Title: Fumarate hydratase class II (fumC-1), Pseudomonas putida [Q88PA6]

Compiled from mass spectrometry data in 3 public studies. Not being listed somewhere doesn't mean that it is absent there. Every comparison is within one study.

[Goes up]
  acetate vs glucose as carbon source [Pseudomonas putida KT2440 wild-type strain cultures]: 8.2× (n=3)
  24 h vs 8 h in deepwell plates [Pseudomonas putida KT2440 engineered strain 2595]: 4.4× (n=3)
  48 h vs 8 h in deepwell plates [Pseudomonas putida KT2440 engineered strain 2595]: 8.6× (n=3)
  24 h vs 8 h in tubes [Pseudomonas putida KT2440 engineered strain 2595]: 10× (n=3)
  48 h vs 8 h in tubes [Pseudomonas putida KT2440 engineered strain 2595]: 14× (n=3)
  acetate-evolved clone vs parental strain, both grown in 100 mM acetate [genome-reduced Pseudomonas putida KT2440 SEM1.4 cells grown on acetate minimal medium]: 32× (n=4)
  gacA E197K and fabB L77P double mutant vs parental strain, both grown in 100 mM acetate [genome-reduced Pseudomonas putida KT2440 SEM1.4 cells grown on acetate minimal medium]: 22× (n=4)

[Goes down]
  2 g/L isoprenol vs glucose [Pseudomonas putida KT2440 wild-type cells carrying plasmid pTE518]: 21× (n=2)